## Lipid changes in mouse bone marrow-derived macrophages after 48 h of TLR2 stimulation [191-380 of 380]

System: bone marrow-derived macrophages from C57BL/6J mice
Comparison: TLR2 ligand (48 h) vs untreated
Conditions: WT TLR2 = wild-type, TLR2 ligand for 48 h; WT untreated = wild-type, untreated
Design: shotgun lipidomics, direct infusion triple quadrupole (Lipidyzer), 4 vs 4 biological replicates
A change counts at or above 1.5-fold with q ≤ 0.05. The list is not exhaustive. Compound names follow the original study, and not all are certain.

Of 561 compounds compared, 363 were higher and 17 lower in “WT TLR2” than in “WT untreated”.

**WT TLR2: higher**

| Molecule | Fold change | Same direction in | q |
| --- | --- | --- | --- |
| TG 17:0_30:0 | 2.9× | 4/4 | 7e-08 |
| PE 16:0/18:3 | 2.9× | 4/4 | 2e-05 |
| PE 17:0/18:2 | 2.9× | 4/4 | 1e-05 |
| PE O-16:0/18:0 | 2.9× | 4/4 | 1e-07 |
| TG 16:1_36:1 | 2.9× | 4/4 | 2e-09 |
| TG 20:1_34:0 | 2.9× | 4/4 | 1e-09 |
| PE 16:0/18:1 | 2.9× | 4/4 | 3e-10 |
| TG 20:1_36:2 | 2.8× | 4/4 | 3e-09 |
| LPE 16:1 | 2.8× | 4/4 | 6e-10 |
| PE 15:0/18:1 | 2.8× | 4/4 | 9e-08 |
| HexCer with a 22:0 acyl chain | 2.7× | 4/4 | 1e-09 |
| TG 18:1_34:0 | 2.7× | 4/4 | 7e-10 |
| PE P-16:0/18:2 | 2.7× | 4/4 | 9e-10 |
| PE 18:2/16:1 | 2.7× | 4/4 | 5e-09 |
| PE 16:0/16:0 | 2.7× | 4/4 | 5e-10 |
| PE 18:0/14:0 | 2.7× | 4/4 | 9e-09 |
| PE P-16:0/18:1 | 2.7× | 4/4 | 5e-10 |
| PE O-16:0/18:2 | 2.7× | 4/4 | 8e-09 |
| TG 18:0_34:1 | 2.6× | 4/4 | 2e-09 |
| TG 18:1_38:2 | 2.6× | 4/4 | 2e-09 |
| TG 20:2_32:1 | 2.6× | 4/4 | 8e-06 |
| TG 18:1_37:2 | 2.6× | 4/4 | 1e-08 |
| TG 18:1_38:7 | 2.6× | 4/4 | 1e-07 |
| LPC 14:0 | 2.6× | 4/4 | 7e-08 |
| HexCer 18:1;O2/20:0 | 2.6× | 4/4 | 3e-09 |
| TG 18:1_38:0 | 2.6× | 4/4 | 2e-08 |
| PC 16:0/18:1 | 2.6× | 4/4 | 2e-10 |
| PC 16:0/12:0 | 2.6× | 4/4 | 5e-08 |
| PE P-18:0/16:1 | 2.6× | 4/4 | 2e-09 |
| TG 16:0_36:3 | 2.5× | 4/4 | 6e-08 |
| TG 18:1_36:1 | 2.5× | 4/4 | 2e-09 |
| TG 20:1_36:1 | 2.5× | 4/4 | 9e-09 |
| PE 18:1/18:2 | 2.5× | 4/4 | 5e-09 |
| PE P-16:0/18:0 | 2.5× | 4/4 | 7e-10 |
| PE 18:0/15:0 | 2.5× | 4/4 | 7e-08 |
| PE P-18:1/18:1 | 2.5× | 4/4 | 3e-09 |
| DG 18:1_18:1 | 2.5× | 4/4 | 4e-10 |
| TG 18:2_32:0 | 2.4× | 4/4 | 4e-07 |
| PC 16:0/14:0 | 2.4× | 4/4 | 3e-10 |
| PE 16:0/20:3 | 2.4× | 4/4 | 2e-07 |
| PE 18:0/16:0 | 2.4× | 4/4 | 7e-08 |
| PC 14:0/20:1 | 2.4× | 4/4 | 1e-06 |
| PE O-18:0/18:2 | 2.4× | 4/4 | 4e-08 |
| LPC 16:1 | 2.4× | 4/4 | 8e-10 |
| TG 20:0_36:2 | 2.4× | 4/4 | 4e-06 |
| PE 17:0/18:1 | 2.4× | 4/4 | 7e-09 |
| FA 14:0 | 2.4× | 4/4 | 1e-09 |
| Cer 18:0;O2/18:0 | 2.3× | 2/2 | 2e-05 |
| DG 16:0_18:0 | 2.3× | 4/4 | 2e-08 |
| TG 16:0_36:0 | 2.3× | 4/4 | 1e-08 |
| PE 16:0/22:6 | 2.3× | 4/4 | 1e-06 |
| TG 16:0_36:4 | 2.3× | 4/4 | 3e-05 |
| TG 22:6_32:0 | 2.3× | 4/4 | 3e-07 |
| PE 16:0/22:4 | 2.3× | 4/4 | 1e-07 |
| TG 18:2_34:2 | 2.3× | 3/3 | 4e-05 |
| PE 17:0/20:4 | 2.3× | 4/4 | 1e-08 |
| TG 18:1_34:3 | 2.3× | 4/4 | 7e-05 |
| LPE 17:0 | 2.3× | 4/4 | 9e-09 |
| DG 18:1_20:1 | 2.3× | 4/4 | 1e-07 |
| TG 16:1_36:0 | 2.3× | 4/4 | 1e-07 |
| TG 16:0_37:3 | 2.2× | 4/4 | 2e-06 |
| DG 18:0_18:1 | 2.2× | 4/4 | 1e-09 |
| PE 18:0/18:2 | 2.2× | 4/4 | 4e-09 |
| DG 16:0_18:2 | 2.2× | 4/4 | 7e-09 |
| PC 18:1/20:1 | 2.2× | 4/4 | 4e-09 |
| PE 18:1/18:1 | 2.2× | 4/4 | 6e-09 |
| PC 20:0/18:1 | 2.2× | 4/4 | 2e-08 |
| PC 14:0/18:2 | 2.2× | 4/4 | 4e-08 |
| PC 16:0/20:1 | 2.2× | 4/4 | 2e-08 |
| PC 17:0/18:1 | 2.2× | 4/4 | 2e-08 |
| PC 12:0/18:1 | 2.2× | 4/4 | 2e-08 |
| PE 18:0/17:0 | 2.1× | 4/4 | 3e-07 |
| TG 16:0_38:5 | 2.1× | 4/4 | 1e-06 |
| PC 15:0/18:1 | 2.1× | 4/4 | 3e-09 |
| PE O-16:0/20:1 | 2.1× | 4/4 | 2e-08 |
| PE 18:1/18:3 | 2.1× | 4/4 | 4e-06 |
| TG 18:2_34:1 | 2.1× | 4/4 | 2e-07 |
| LPE 18:1 | 2.1× | 4/4 | 3e-09 |
| TG 18:0_36:2 | 2.1× | 4/4 | 1e-08 |
| PE O-18:0/18:1 | 2.1× | 4/4 | 4e-08 |
| PC 18:0/12:0 | 2.1× | 4/4 | 2e-05 |
| TG 20:2_32:0 | 2× | 4/4 | 3e-07 |
| Cer 18:0;O2/22:0 | 2× | 4/4 | 1e-07 |
| TG 20:4_34:1 | 2× | 4/4 | 3e-06 |
| Cer 18:1;O2/26:1 | 2× | 4/4 | 9e-08 |
| TG 16:1_36:3 | 2× | 3/3 | 9e-05 |
| PE P-18:0/18:0 | 2× | 4/4 | 1e-07 |
| TG 18:2_35:1 | 2× | 3/3 | 0.0005 |
| PE 18:0/18:3 | 2× | 4/4 | 8e-06 |
| PC 18:0/18:1 | 2× | 4/4 | 5e-09 |
| TG 20:2_34:1 | 2× | 4/4 | 4e-07 |
| TG 18:1_36:4 | 2× | 4/4 | 4e-05 |
| TG 18:1_36:0 | 2× | 4/4 | 6e-08 |
| FA 16:1 | 2× | 4/4 | 2e-09 |
| TG 16:0_38:6 | 2× | 4/4 | 5e-05 |
| PE P-18:1/18:0 | 2× | 4/4 | 5e-07 |
| Cer 18:0;O2/16:0 | 2× | 4/4 | 9e-07 |
| PE P-18:0/18:2 | 2× | 4/4 | 2e-07 |
| PE P-16:0/18:3 | 1.9× | 4/4 | 7e-05 |
| PE 18:1/20:4 | 1.9× | 4/4 | 1e-06 |
| TG 18:0_38:2 | 1.9× | 4/4 | 9e-07 |
| TG 22:5_32:0 | 1.9× | 4/4 | 1e-05 |
| LPC 15:0 | 1.9× | 4/4 | 4e-06 |
| FA 15:0 | 1.9× | 4/4 | 4e-08 |
| Cer 18:1;O2/14:0 | 1.9× | 4/4 | 7e-06 |
| TG 18:1_38:6 | 1.9× | 4/4 | 2e-06 |
| TG 20:3_32:0 | 1.9× | 4/4 | 1e-06 |
| TG 18:1_36:3 | 1.9× | 4/4 | 4e-07 |
| PE 16:0/20:1 | 1.9× | 4/4 | 2e-07 |
| PE P-18:0/18:1 | 1.9× | 4/4 | 3e-08 |
| PC 18:1/18:1 | 1.9× | 4/4 | 2e-08 |
| TG 20:4_32:0 | 1.8× | 4/4 | 0.0001 |
| Hex2Cer 16:0 | 1.8× | 4/4 | 2e-07 |
| PE 16:0/20:2 | 1.8× | 4/4 | 1e-07 |
| LPE 18:0 | 1.8× | 4/4 | 3e-08 |
| PE 17:0/20:3 | 1.8× | 4/4 | 2e-05 |
| PC 18:0/20:1 | 1.8× | 4/4 | 1e-06 |
| TG 18:1_37:4 | 1.8× | 4/4 | 7e-06 |
| PE 17:0/22:4 | 1.8× | 4/4 | 0.0003 |
| TG 18:1_37:3 | 1.8× | 3/3 | 3e-05 |
| CE 15:0 | 1.8× | 4/4 | 6e-05 |
| LPE 18:2 | 1.8× | 4/4 | 3e-07 |
| TG 18:0_36:0 | 1.8× | 4/4 | 2e-07 |
| PE O-18:0/18:0 | 1.8× | 4/4 | 1e-06 |
| TG 20:5_36:2 | 1.8× | 4/4 | 0.0001 |
| PE 17:0/22:5 | 1.8× | 4/4 | 4e-05 |
| FA 16:0 | 1.8× | 4/4 | 8e-09 |
| TG 18:0_34:0 | 1.8× | 4/4 | 1e-07 |
| PC 16:0/18:2 | 1.8× | 4/4 | 1e-08 |
| PE P-16:0/20:1 | 1.8× | 4/4 | 1e-07 |
| TG 16:0_40:7 | 1.8× | 4/4 | 2e-05 |
| LPE 20:1 | 1.8× | 4/4 | 3e-07 |
| PE 17:0/22:6 | 1.8× | 4/4 | 2e-05 |
| PE 18:2/20:1 | 1.8× | 4/4 | 2e-05 |
| PC 18:0/14:0 | 1.8× | 4/4 | 1e-07 |
| DG 16:1_20:4 | 1.7× | 4/4 | 0.0005 |
| PE 16:0/22:1 | 1.7× | 4/4 | 3e-05 |
| FA 14:1 | 1.7× | 4/4 | 7e-05 |
| PE P-18:1/18:3 | 1.7× | 4/4 | 2e-05 |
| TG 18:0_36:1 | 1.7× | 4/4 | 2e-07 |
| DG 18:0_18:2 | 1.7× | 4/4 | 2e-06 |
| PC 18:0/18:0 | 1.7× | 4/4 | 3e-07 |
| CE 14:0 | 1.7× | 4/4 | 3e-05 |
| TG 18:2_36:2 | 1.7× | 4/4 | 3e-06 |
| Cer 18:1;O2/16:0 | 1.7× | 4/4 | 2e-07 |
| Cer 18:0;O2/24:0 | 1.7× | 4/4 | 1e-05 |
| Cer 18:1;O2/22:1 | 1.7× | 4/4 | 1e-06 |
| TG 18:2_34:0 | 1.7× | 4/4 | 3e-06 |
| TG 20:3_34:1 | 1.7× | 4/4 | 2e-05 |
| PE 16:0/22:2 | 1.7× | 4/4 | 2e-05 |
| PE 18:0/18:1 | 1.7× | 4/4 | 4e-07 |
| DG 18:1_18:2 | 1.7× | 4/4 | 9e-07 |
| FA 20:1 | 1.6× | 4/4 | 1e-07 |
| PE 18:1/22:6 | 1.6× | 4/4 | 9e-05 |
| CE 16:1 | 1.6× | 4/4 | 6e-06 |
| PE 18:1/20:1 | 1.6× | 4/4 | 1e-06 |
| PE 18:1/22:4 | 1.6× | 4/4 | 9e-06 |
| FA 18:1 | 1.6× | 4/4 | 3e-08 |
| PE O-18:0/16:0 | 1.6× | 4/4 | 2e-06 |
| LPC 16:0 | 1.6× | 4/4 | 7e-08 |
| TG 22:6_34:1 | 1.6× | 4/4 | 5e-05 |
| PE P-18:1/20:1 | 1.6× | 4/4 | 2e-06 |
| TG 18:1_40:7 | 1.6× | 4/4 | 2e-05 |
| FA 22:1 | 1.6× | 4/4 | 3e-07 |
| PC 16:0/18:0 | 1.6× | 4/4 | 4e-07 |
| DG 16:0_20:4 | 1.6× | 4/4 | 7e-05 |
| TG 16:0_38:4 | 1.6× | 4/4 | 2e-05 |
| SM 18:1;O2/14:0 | 1.6× | 4/4 | 1e-06 |
| FA 20:0 | 1.6× | 4/4 | 5e-07 |
| SM 18:1;O2/16:0 | 1.6× | 4/4 | 2e-07 |
| FA 17:0 | 1.6× | 4/4 | 7e-07 |
| LPE 15:0 | 1.6× | 4/4 | 0.0001 |
| TG 20:1_36:3 | 1.6× | 3/3 | 0.0003 |
| TG 16:0_38:3 | 1.6× | 4/4 | 2e-05 |
| TG 20:4_36:4 | 1.6× | 4/4 | 2e-05 |
| SM 18:1;O2/26:0 | 1.5× | 4/4 | 2e-06 |
| TG 20:4_36:2 | 1.5× | 4/4 | 6e-05 |
| PE O-16:0/20:2 | 1.5× | 4/4 | 3e-06 |
| CE 17:0 | 1.5× | 4/4 | 6e-05 |
| PE 18:1/20:3 | 1.5× | 4/4 | 0.0002 |
| PE 18:0/20:4 | 1.5× | 4/4 | 3e-05 |
| PE P-18:1/20:2 | 1.5× | 4/4 | 8e-06 |
| DG 16:0_22:5 | 1.5× | 4/4 | 0.0007 |
| PE 18:0/22:4 | 1.5× | 4/4 | 4e-05 |
| PE P-16:0/20:2 | 1.5× | 4/4 | 7e-06 |
| TG 16:0_40:6 | 1.5× | 4/4 | 0.0001 |
| FA 12:0 | 1.5× | 4/4 | 1e-05 |
| PE P-18:1/22:6 | 1.5× | 4/4 | 0.0001 |
| PE O-16:0/22:6 | 1.5× | 4/4 | 0.0009 |
| PC 18:2/16:1 | 1.5× | 4/4 | 5e-06 |